**Anterior gradient protein 3 (AGR3), Homo sapiens**

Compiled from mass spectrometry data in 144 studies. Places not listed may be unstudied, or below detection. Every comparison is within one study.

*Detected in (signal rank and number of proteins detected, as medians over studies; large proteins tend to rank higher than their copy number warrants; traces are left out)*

- SW1463 cells | rank 69 of 8600 (1 study)
- jejunal mucosa | rank 72 of 6400 (1 study)
- honeycomb cyst airway | rank 56 of 3500 (1 study)
- small airway | rank 55 of 2600 (1 study)
- jejunal enterocytes | rank 86 of 6200 (1 study)
- jejunal enteroids | rank 120 of 6700 (1 study)
- lung airway cells | rank 78 of 1500 (1 study)
- colon goblet cells | rank 180 of 6800 (1 study)
- transplanted colon organoids | rank 250 of 4700 (1 study)
- amnion | rank 220 of 2100 (1 study)
- MDA-MB-415 cells | rank 310 of 4000 (1 study)
- epithelium overlying fibroblastic foci | rank 280 of 2500 (1 study)
- HCC1937 cells | rank 370 of 4100 (1 study)
- prostate cancer organoids | rank 510 of 7100 (1 study)
- colorectal adenoma | rank 450 of 5200 (2 studies, 440 to 450)
- ileum | rank 390 of 3500 (1 study)
- air-liquid interface bronchial epithelial cultures (Homo sapiens with Rhinovirus C) | rank 300 of 1900 (1 study)
- intestinal organoid monolayers (Homo sapiens with microbial community) | rank 600 of 6300 (1 study)
- KM12SM cells | rank 670 of 6700 (1 study)
- T47D cells | rank 600 of 4300 (6 studies, 210 to 1300)
- lung alveoli | rank 410 of 1700 (1 study)
- colon | rank 680 of 4400 (7 studies, 440 to 1000)
- ileal surface epithelium | rank 360 of 1100 (1 study)
- endometrial organoids | rank 360 of 1100 (1 study)
- RERF-LC-KJ cells | rank 660 of 3300 (1 study)
- bronchoalveolar lavage fluid | rank 500 of 1800 (3 studies, 270 to 500)
- nasal epithelium ALI culture | rank 770 of 4300 (1 study)
- enteroids | rank 940 of 6300 (1 study)
- nasal epithelium ALI culture (Homo sapiens with Severe acute respiratory syndrome coronavirus 2) | rank 790 of 4300 (1 study)
- colon mucosa | rank 790 of 3700 (4 studies, 270 to 1300)
- semen | rank 550 of 1800 (1 study)
- small intestine epithelium | rank 390 of 890 (1 study)
- blood serum | rank 490 of 1300 (1 study)
- bronchial epithelial cells | rank 830 of 3700 (1 study)
- duodenum | rank 540 of 1500 (1 study)
- alveoli | rank 520 of 1400 (1 study)
- terminal ileum | rank 550 of 1500 (1 study)
- breast tumor | rank 810 of 3200 (5 studies, 190 to 1800)
- rectal cancer | rank 910 of 4000 (1 study)
- KM12C cells | rank 1200 of 6800 (1 study)
- metastatic pancreatic ductal adenocarcinoma tumor | rank 1200 of 7000 (1 study)
- KM12 cells | rank 1200 of 6700 (1 study)
- maternal-fetal contact region | rank 530 of 1200 (1 study)
- intestinal epithelial cell monolayers | rank 1200 of 5500 (1 study)
- choroid plexus organoids | rank 1300 of 6300 (1 study)
- lung | rank 940 of 3400 (7 studies, 330 to 3200)
- gastric cancer cell lines | rank 1400 of 7500 (1 study)
- colon organoids | rank 960 of 3300 (3 studies, 500 to 1800)
- MKN45 cells | rank 820 of 2400 (1 study)
- intestine | rank 820 of 2400 (2 studies, 520 to 1100)
- MKN cells | rank 850 of 2200 (1 study)
- patient-derived tumoroids | rank 1500 of 6600 (1 study)
- HT-29 cells | rank 1800 of 9100 (3 studies, 350 to 3400)
- colorectal tumor | rank 1300 of 5100 (4 studies, 600 to 1700)
- upper respiratory tract swabs (Homo sapiens with Severe acute respiratory syndrome coronavirus 2) | rank 640 of 1200 (1 study)
- sputum | rank 980 of 2600 (1 study)
- distal colon | rank 800 of 1600 (1 study)
- proximal colon | rank 830 of 1600 (1 study)
- MCF7 and T47D cells | rank 1900 of 7400 (1 study)
- esophagus | rank 1700 of 5800 (3 studies, 1400 to 2500)
- pancreatic β-like cell spheroids | rank 1200 of 2400 (1 study)
- alveolar type 2 epithelial cells | rank 1200 of 2600 (1 study)
- pancreatic tumor epithelium | rank 1400 of 3200 (1 study)
- BT-474 cells | rank 1900 of 5800 (4 studies, 380 to 3700)
- lung tumor | rank 1900 of 5700 (4 studies, 980 to 2800)
- colorectal cancer organoids | rank 2100 of 6200 (1 study)
- prostate tumor orthograft (Homo sapiens with Mus musculus) | rank 1500 of 3100 (1 study)
- tumor | rank 2100 of 6200 (1 study)
- MFM223 and MDA-MB-231 cells | rank 2300 of 6900 (1 study)
- MCF7 cells | rank 1800 of 4300 (18 studies, middle half 720 to 2600)
- ascending colon | rank 1500 of 2300 (1 study)
- pancreatic tumor | rank 3000 of 8200 (2 studies, 2200 to 3700)
- brainstem organoids | rank 1900 of 3000 (1 study)
- SW620 cells | rank 2800 of 6800 (1 study)
- mammary epithelial and breast cancer cell lines | rank 2300 of 4300 (1 study)
- stem cell-derived islets | rank 2400 of 4700 (1 study)
- breast | rank 3000 of 6600 (2 studies, 2500 to 3400)
- prostate cancer cells | rank 3500 of 8400 (2 studies, 830 to 6100)
- bile duct | rank 2600 of 4600 (1 study)
- pancreatic stroma | rank 2900 of 5300 (1 study)
- exocrine pancreas parenchyma | rank 3100 of 5900 (1 study)
- ovarian tumor | rank 3600 of 7700 (2 studies, 1900 to 5200)
- BT-20 cells | rank 2600 of 4000 (1 study)
- LS180 cells | rank 4300 of 11000 (1 study)
- KM12L4a cells | rank 3100 of 5600 (1 study)
- head and neck squamous cell carcinoma tumor | rank 4400 of 9200 (1 study)
- cerebral organoids | rank 4100 of 6100 (1 study)
- mammary xenograft tumor (Homo sapiens with Mus musculus) | rank 5000 of 8100 (1 study)

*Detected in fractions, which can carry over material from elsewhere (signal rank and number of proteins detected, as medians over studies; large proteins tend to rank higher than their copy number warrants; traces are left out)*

- T47D cells, mitochondria | rank 56 of 2100 (1 study)
- MCF7 cells, membrane and organelle fraction | rank 80 of 1800 (1 study)
- colorectal cancer organoids, culture medium | rank 700 of 3700 (1 study)
- bronchial epithelial cells, mucus | rank 830 of 4000 (1 study)

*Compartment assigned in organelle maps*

- nucleus (UniProt gives endoplasmic reticulum) | NCI-H727 cells

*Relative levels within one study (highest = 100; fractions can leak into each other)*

- stomach cancer cell lines 100, large intestine cancer cell lines 21, breast cancer cell lines 9, urinary tract cancer cells 8, down to endometrium cancer cell lines 5
- MCF7 cells 100, HCC70 cells 27, BT-549 cells 13, LCC2 cells 13, down to SK-BR-3 cells 10
- HCC1419 cells 100, T47D cells 52, MCF7 cells 40, BT-20 cells 17, down to SUM149PT cells 13
- SUM185PE cells 100, HCC1937 cells 10, MDA-MB-231 cells 10, BT-549 cells 9, down to MDA-MB-468 cells 9
- HT-29 cells 100, RKO cells 3, induced pluripotent stem cells 3
- lung alveoli 100, mature scar 10
- MKN cells 100
- terminal ileum 100, distal colon 42, proximal colon 40

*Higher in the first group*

- trastuzumab-resistant vs parental [human BT-474 breast cancer cells]: 3x
- differentiated cells vs stem cells [differentiated epithelial cells of human colon organoids grown in vitro vs stem cells of human colon organoids grown in vitro]: 1.8x (n=3)
- goblet cells vs stem cells [goblet cells of human colon organoids grown in vitro vs stem cells of human colon organoids grown in vitro]: 1.6x (n=3)
- Barrett's esophagus vs normal esophagus [esophageal biopsies from humans]: 4.2x (n=5)
- neoplastic parenchyma vs histologically healthy acinar parenchyma [microdissected parenchymal regions of pancreas from pancreatic ductal adenocarcinoma patients]: 7.2x (n=9)
- day 17 of differentiation vs day 0 [human induced pluripotent stem cells differentiated into keratinocytes in culture]: quantified only in Day 17 (n=5)
- basal-out suspension culture vs Matrigel culture, both in differentiation medium for 6 days [human jejunal enteroids derived from adult stem cells]: 2.9x (n=4)
- lung adenocarcinoma vs matched adjacent normal lung [surgically resected lung tissue from lung adenocarcinoma patients]: 2.6x (n=22)
- day 59 duct-like organoids vs day 13 pancreatic progenitors [pancreatic cells differentiated in vitro from human embryonic stem cell line HUES8]: 21x (n=3)
- signet ring carcinoma cells vs non-cancerous epithelial cells [laser-microdissected cells from formalin-fixed prostate tissue of a patient with signet ring cell carcinoma]: 23x (n=3)
- primary ciliary dyskinesia vs cystic fibrosis before therapy [sputum of adults and adolescents]: 2x (n=29)

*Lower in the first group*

- alpha variant SARS-CoV-2 (7 days) vs not infected [human Calu-3 lung adenocarcinoma cells]: 1.4x (n=3)
- colon tumour vs non-tumour mucosa [extracellular vesicles isolated from the interstitium of human colon tissue]: 2.5x (n=10)
- colorectal cancer tumor vs adjacent normal tissue [colon tissue from colorectal cancer patients]: 1.6x (n=45)
- microsatellite stable colorectal cancer vs healthy colon [newly synthesized secreted proteins in culture medium of patient-derived colon organoids]: 15x (n=3)
- STIL vs FOXJ1-negative epithelium [laser-microdissected epithelial cells from human fallopian tube lesions and high-grade serous carcinoma]: 4.7x (n=8)
- invasive carcinoma vs FOXJ1-negative epithelium [laser-microdissected epithelial cells from human fallopian tube lesions and high-grade serous carcinoma]: 18x (n=6)
- 25 µM mitragynine (24 h) vs DMSO vehicle [human HT-29 colorectal adenocarcinoma cells]: 2x (n=5)
- 50 µM mitragynine (24 h) vs DMSO vehicle [human HT-29 colorectal adenocarcinoma cells]: 1.9x (n=5)
- iPSC 201B7 vs parental dermal fibroblasts [human induced pluripotent stem cells 201B7 vs human dermal fibroblasts HDF1388 in culture]: quantified only in Fibroblasts (n=3)
- Crohn's disease vs healthy control [intestinal biopsies (ileum or colon) from newly diagnosed, treatment-naive patients and healthy controls]: 1.6x (n=67)
- squamous cell carcinoma vs adenocarcinoma [early-stage non-small cell lung cancer tumours]: 1.9x (n=32)
- large cell carcinoma vs adenocarcinoma [early-stage non-small cell lung cancer tumours]: 1.7x (n=22)
- large cell neuroendocrine carcinoma vs adenocarcinoma [early-stage non-small cell lung cancer tumours]: 2.2x (n=10)
- co-culture with neural progenitor cells vs spheroids alone [human MCF-7 breast cancer cells FACS-sorted from 3D spheroids]: 1.4x (n=4)

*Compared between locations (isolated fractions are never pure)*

- FOXJ1-positive vs FOXJ1-negative epithelium [laser-microdissected epithelial cells from human fallopian tube lesions and high-grade serous carcinoma]: 2.5x higher (n=25)
- fibroblastic foci vs IPF alveoli [laser-capture microdissected formalin-fixed lung tissue from humans]: 10x lower (n=12)
- HT-29 cells vs iPSCs [Homo sapiens]: 30x higher (n=3)
- blood vessels vs alveoli [laser-microdissected formalin-fixed paraffin-embedded lung sections from people with idiopathic pulmonary fibrosis]: 10x lower (n=3)
- ductal organoids vs exocrine tissue [Homo sapiens]: 2.5x higher (n=2)